**Mus musculus Ighv1-42 Immunoglobulin heavy variable V1-42**

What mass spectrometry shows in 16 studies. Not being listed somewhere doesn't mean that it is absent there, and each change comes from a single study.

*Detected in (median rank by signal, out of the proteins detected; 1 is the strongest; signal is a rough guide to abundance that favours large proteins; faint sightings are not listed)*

- splenic red pulp macrophages [#570 of 6400 (1 study)]
- blood plasma [#290 of 1000 (4 studies, 81 to 560)]
- thoracic aorta [#840 of 7900 (1 study)]
- lung [#1900 of 8200 (4 studies, 1100 to 3700)]
- stomach [#2200 of 7700 (1 study)]
- intestinal epithelial cells [#2200 of 7300 (1 study)]
- embryo [#2500 of 5700 (1 study)]
- intestine [#3000 of 7800 (2 studies, 1400 to 4500)]
- peritoneal macrophages [#3000 of 6800 (1 study)]
- liver [#3700 of 7800 (3 studies, 3100 to 5100)]
- hippocampus [#5500 of 8400 (1 study)]

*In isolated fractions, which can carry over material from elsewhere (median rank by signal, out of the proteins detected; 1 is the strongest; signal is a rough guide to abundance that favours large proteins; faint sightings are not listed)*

- heart left ventricle, soluble fraction [#830 of 3800 (1 study)]

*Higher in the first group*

- 12 days after Trypanosoma brucei brucei infection vs before infection, in control Black mice [blood plasma of C57BL/6 (Black) mice]: 10× (n=3)
- 12 days after Trypanosoma brucei brucei infection vs before infection, in haptoglobin-knockout mice [blood plasma of haptoglobin-knockout mice]: quantified only in Hp-/-, infected (n=3)
- CDAHFD vs regular chow [liver of mice]: 1.6× (n=6)
- bleomycin-induced fibrosis at day 28 vs healthy day 0 [lung tissue of mice]: 2× (n=4)
- 4 weeks vs 1 week of age [spleen of C57BL/6J mice]: 3.6× (n=10)
- 8 weeks vs 4 weeks of age [spleen of C57BL/6J mice]: 1.5× (n=10)

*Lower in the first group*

- CMTR1 conditional knockout (Emx1-Cre) vs wild type [hippocampus of 10-week-old male mice]: 1.5× (n=4)
- 4 weeks vs 1 week of age [kidney of C57BL/6J mice]: 4.3× (n=10)